LOC100538089 – Interferon-induced protein 44-like in Danio rerio [E7F0X5]

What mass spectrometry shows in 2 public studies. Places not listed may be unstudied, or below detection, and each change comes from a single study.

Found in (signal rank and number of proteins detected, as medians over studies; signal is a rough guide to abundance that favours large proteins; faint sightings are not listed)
- liver [rank 1700 of 5200 (1 study)]
- PAC2 cells [rank 4000 of 6400 (1 study)]

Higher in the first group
- day 14 (stationary phase) vs day 8 (exponential phase) [zebrafish PAC2 embryonic cell line cultured cells]: 20× (n=4)